Receptor-type tyrosine-protein phosphatase epsilon (Ptpre) in Mus musculus [P49446]

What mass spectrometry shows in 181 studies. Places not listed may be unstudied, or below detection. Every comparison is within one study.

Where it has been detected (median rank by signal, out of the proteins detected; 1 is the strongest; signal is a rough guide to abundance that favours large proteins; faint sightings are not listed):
spinal cord macrophages [#1300 of 8400 (1 study)]
Hepa 1-6 cells [#1300 of 7800 (1 study)]
bone marrow neutrophils [#980 of 4000 (3 studies, 650 to 1500)]
alveolar macrophages [#1300 of 4000 (1 study)]
blood myeloid cells [#1600 of 6000 (1 study)]
hippocampal neurons [#2100 of 7300 (2 studies, 1800 to 2400)]
natural killer cells [#1700 of 4600 (1 study)]
nucleus accumbens [#1800 of 5400 (1 study)]
bone marrow inflammatory monocytes [#2000 of 6700 (1 study)]
bone marrow-derived macrophages [#1900 of 6100 (9 studies, middle half 1600 to 2500)]
AML cells [#1900 of 5600 (1 study)]
Hoxb8-derived neutrophils [#1600 of 3900 (1 study)]
sciatic nerve [#2100 of 6700 (4 studies, 1500 to 3000)]
forearm bone [#2100 of 6400 (1 study)]
calvaria [#1800 of 4600 (1 study)]
γδT17 cells [#2100 of 6100 (1 study)]
lung neutrophils [#1700 of 4000 (2 studies, 1100 to 2400)]
pelvis [#2200 of 6100 (1 study)]
bone marrow-derived dendritic cells (Mus musculus with Murine coronavirus) [#1500 of 2600 (1 study)]
bone marrow [#2600 of 7600 (2 studies, 2400 to 2800)]
synovial fluid cells [#1700 of 3100 (1 study)]
cultured microglia [#2500 of 7000 (1 study)]
femur [#2400 of 6200 (1 study)]
cultured hippocampal neurons [#2000 of 4400 (1 study)]
blood progenitor cells [#2800 of 8300 (1 study)]
dentate gyrus granule cell layer [#1900 of 3700 (1 study)]
blood basophils [#1900 of 3700 (1 study)]
peritoneal mast cells [#2100 of 4700 (1 study)]
bone marrow-derived dendritic cells [#1600 of 2600 (1 study)]
glomeruli [#3100 of 9700 (1 study)]
preosteoclasts [#2400 of 5600 (1 study)]
hippocampus [#2400 of 5200 (25 studies, middle half 2000 to 2600)]
peritoneal macrophages [#2700 of 6800 (1 study)]
NIH-3T3 cells [#2700 of 6800 (1 study)]
bone marrow monocytes [#2200 of 4100 (1 study)]
cytotoxic T cells [#2800 of 6600 (3 studies, 2300 to 4400)]
hematopoietic progenitor cells [#2800 of 6600 (1 study)]
cortex [#2600 of 5400 (2 studies, 2200 to 2900)]
cerebral cortex [#2800 of 6300 (7 studies, 1900 to 3800)]
gonadal white adipocytes [#3200 of 7600 (1 study)]
microglia [#2900 of 6300 (7 studies, 1500 to 4700)]
hippocampal CA pyramidal cell layer [#2200 of 3800 (1 study)]
Ba/F3 cells [#2700 of 5300 (2 studies, 1700 to 3700)]
immortalized bone marrow-derived macrophages [#2800 of 5700 (2 studies, 1400 to 4200)]
lung [#3000 of 6600 (9 studies, middle half 2900 to 3100)]
midbrain [#2600 of 5100 (1 study)]
Hoxb8 progenitor cells [#2600 of 4800 (1 study)]
thalamus [#3600 of 8800 (1 study)]
striatum [#3000 of 6100 (6 studies, 2700 to 4500)]
lineage-negative bone marrow cells [#2500 of 4000 (1 study)]
dorsal root ganglion [#3500 of 7900 (3 studies, 910 to 3800)]
podocytes [#3600 of 7400 (1 study)]
spleen [#3800 of 8300 (5 studies, 3500 to 5700)]
brain [#3300 of 6000 (20 studies, middle half 2700 to 3700)]
prefrontal cortex [#3300 of 6200 (1 study)]
thymus [#3800 of 7900 (2 studies, 3700 to 3800)]
J774A.1 cells [#3300 of 5900 (1 study)]
Hoxb8-derived macrophages [#2800 of 4300 (1 study)]
macrophages [#3200 of 5500 (2 studies, 3100 to 3200)]
BV-2 cells [#3900 of 8100 (1 study)]
testis [#3800 of 7800 (4 studies, 3200 to 6100)]
IMG microglial cells [#3800 of 7700 (2 studies, 3800 to 3900)]
dentate gyrus [#3000 of 4700 (1 study)]
large intestine [#3800 of 7300 (1 study)]
immortalized macrophages [#3200 of 4900 (1 study)]
gonadal adipose tissue [#3600 of 6400 (1 study)]
cerebellum [#3900 of 6900 (3 studies, 3300 to 4000)]
Th2 cells [#3900 of 7100 (1 study)]
pancreatic cancer cells [#4000 of 7100 (1 study)]
BMA3.1A7 cells [#3600 of 5500 (1 study)]
kidney [#4500 of 8200 (2 studies, 2400 to 6500)]
hypothalamus [#4000 of 6700 (4 studies, 2600 to 4200)]
subcutaneous white adipose tissue [#3900 of 6100 (1 study)]
CD8+ T cells [#4100 of 6500 (3 studies, 1100 to 4200)]
primary neurons [#4900 of 9200 (1 study)]
T cells [#4100 of 6100 (1 study)]
CD4+ T cells [#4600 of 7500 (2 studies, 4500 to 4800)]
RAW264.7 cells [#4200 of 6200 (1 study)]
mast cells [#4400 of 6600 (1 study)]
cortical neurons [#4600 of 7000 (2 studies, 3700 to 5500)]
forebrain [#4800 of 7600 (1 study)]
embryonic fibroblasts [#5000 of 7900 (4 studies, 4000 to 6100)]
visceral adipose tissue [#5300 of 8700 (1 study)]
stomach [#4800 of 7100 (1 study)]
subcutaneous adipose tissue [#5400 of 8700 (1 study)]
B cells [#5100 of 7500 (1 study)]

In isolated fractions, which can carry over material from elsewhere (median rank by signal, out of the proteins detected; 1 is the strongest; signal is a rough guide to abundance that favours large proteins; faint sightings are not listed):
M1 myeloid leukemia cells, cell surface [#43 of 800 (1 study)]
bone marrow, membranes [#1300 of 8500 (1 study)]
bone marrow neutrophils, neutrophil extracellular traps [#1000 of 4600 (1 study)]
bone marrow neutrophils, neutrophil extracellular traps (Mus musculus with SFTS virus) [#1200 of 4200 (1 study)]
bone marrow, cytoplasm [#2000 of 7300 (1 study)]

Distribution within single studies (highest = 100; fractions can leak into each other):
cultured microglia 100, microglia 48, BV-2 cells 38
brain 100, liver 39, kidney 35
kidney 100, bone marrow 93, liver 92, heart 82, down to stomach 33
sciatic nerve 100, dorsal spinal cord 57, dorsal root ganglion 54, paw skin 29
hippocampus 100, tectum 56, septum 55, frontal cortex 49, down to olfactory bulb 40
fractions of 4T1 cells: small extracellular vesicles 100, blebbisomes 44, large extracellular vesicles 43, motile vesicles 31, down to 2800 g pellet 20

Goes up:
cytoplasmic fraction of bone marrow cells from INR leukemic mice co-cultured with bone marrow endothelial cells | Compound 27 Elovl1 inhibitor (5 days) vs vehicle | 1.6× (n=3)
primary CD4+ T cells from mice transduced with a Foxk1 vector vs primary CD4+ T cells from mice transduced with an empty vector | FOXK1 overexpression vs empty vector, both activated with CD3/CD28 for 48 h | 1.5× (n=4)
primary CD4+ T cells from mice transduced with an empty vector | CD3/CD28 activation for 48 h vs non-stimulated, empty vector | quantified only in Control 48 h (n=4)
mouse CD8 T cells activated and expanded in culture for 8 days | Dot1l knockout vs wild type | 1.8× (n=4)
mouse CD8 T cells activated and expanded in culture for 8 days | SGC-0946 vs DMSO | 1.5× (n=4)
epididymal visceral white adipose tissue of mice | 8 weeks high-fat diet vs 8 weeks regular chow | 14× (n=5)
epididymal visceral white adipose tissue of mice | 4 weeks high-fat diet then 4 weeks chow vs 8 weeks regular chow | 18× (n=5)
medium conditioned for 24 h by gonadal white adipose tissue adipocytes from high-fat-diet-fed mice | medium from Atg7 knockout adipocytes vs medium from wild type adipocytes, both on high-fat diet | 1.6× (n=4)
neutrophils differentiated from mouse Hoxb8 cells for 4 days vs mouse Hoxb8 cell-derived progenitors, before differentiation | day 4 neutrophils vs day 0 progenitors, control cells | 2.4× (n=3)
mouse kidney medullary (KM) cells | ethanol vs untreated, in wild-type cells | quantified only in WT EtOH (n=3)
liver of mice | CDAHFD vs regular chow | 1.7× (n=6)
cytoplasmic fraction of livers from 3-month-old C57BL/6 mice | hepatocyte-specific Atg7 knockout vs control | 4.3×
MutuDC dendritic cell line from mouse | CpG vs mock | 1.6× (n=3)
mouse NIH-3T3 fibroblasts | valinomycin vs vehicle | 2.3× (n=3)
NIH3T3 mouse fibroblast stable clones expressing human Erk1 | Erk1 R84H vs wild-type Erk1, day 3 | 2× (n=3)
RAW264.7-Dox-Cas9 mouse macrophage cells with Cas9 induced by doxycycline | Psmb7 knockout vs ROSA control knockout, untreated | 1.5× (n=3)
RAW264.7-Dox-Cas9 mouse macrophage cells with Cas9 induced by doxycycline | LPS vs untreated, in ROSA control knockout cells | 1.5× (n=3)
back skin of adult mice | imiquimod with vehicle gel vs vehicle gel only | 2× (n=6)

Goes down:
primary B cells from mouse lymph nodes | activated vs naive | 5.1× (n=3)
splenic CD23+ B cells from mice, purified and stimulated in vitro | TLR9 ligand added vs none, in wild-type B cells stimulated with anti-IgM and anti-CD40 | 1.5× (n=4)
splenic CD23+ B cells from mice, purified and stimulated in vitro | TLR9 ligand added vs none, in Rock1 knockout B cells stimulated with anti-IgM and anti-CD40 | 1.4× (n=4)
B cells purified from lymph nodes of adult C57BL/6 mice | anti-CD40 (40 h) vs naive | 2.2× (n=3)
B cells purified from lymph nodes of adult C57BL/6 mice | anti-CD40 + IL-4 (40 h) vs naive | 1.8× (n=3)
B cells purified from lymph nodes of adult C57BL/6 mice | anti-IgM (40 h) vs naive | 1.7× (n=3)
B cells purified from lymph nodes of adult C57BL/6 mice | anti-IgM + anti-CD40 (40 h) vs naive | 2.7× (n=3); this study has 2 more such comparisons
decellularized extracellular matrix of colon from mice | DSS colitis day 80 vs healthy | 2.1× (n=5)
EpCAM+ colonic epithelial cells sorted from distal colon of C57BL/6 mice | wild-type C. rodentium-attached cells (6 dpi) vs uninfected | 1.5× (n=3)
EpCAM+ colonic epithelial cells sorted from distal colon of C57BL/6 mice | CRM12 C. rodentium-attached cells (6 dpi) vs uninfected | 1.5× (n=3)
intestinal epithelial cells isolated from the colon of mice | wild-type Citrobacter rodentium infection vs uninfected | 1.5× (n=2)
liver of female Lal-/- (lysosomal acid lipase-deficient) mice | lanifibranor (30 mg/kg, 21 days) vs vehicle | 1.6× (n=4)
lung tissue of mice | bleomycin vs saline, in Vcan heterozygous mice | 1.9× (n=3)
macrophages differentiated in culture from mouse Hoxb8 progenitors with M-CSF | poly(I:C) (10 µg/ml, 24 h) vs untrained | 1.5× (n=4)
oocyte-like cells (mini-oocytes) induced in culture from mouse embryonic stem cells vs fully grown oocytes collected from ovaries of mice | 4F mini-oocytes (day 21) vs in vivo fully grown oocytes | quantified only in In vivo oocytes (n=3)
oocyte-like cells (mini-oocytes) induced in culture from mouse embryonic stem cells vs fully grown oocytes collected from ovaries of mice | 8F mini-oocytes (day 21) vs in vivo fully grown oocytes | quantified only in In vivo oocytes (n=3)

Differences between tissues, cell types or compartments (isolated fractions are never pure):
extracellular vesicles from mouse 4T1 breast cancer cells | MoVes vs small EVs | 2.9× lower (n=3)
extracellular vesicles from mouse 4T1 breast cancer cells | MoVes vs large EVs | 1.6× lower (n=3)
Mus musculus bone marrow monocytes | CD11b-high vs CD11b-low precursors, both from control mice | 1.6× higher (n=4)
Mus musculus | hippocampus vs cerebral cortex | 1.5× higher (n=16)
Mus musculus | kidney vs brain | 2.9× lower (n=2)
Mus musculus | liver vs brain | 2.6× lower (n=2)
Mus musculus nuclear extract | lung vs liver, ZT7 | 4.3× higher (n=3)
Mus musculus nuclear extract | lung vs liver, ZT10 | 10× higher (n=3)
Mus musculus T-cell blasts | exosomes vs parental cell lysate | 3× higher (n=3)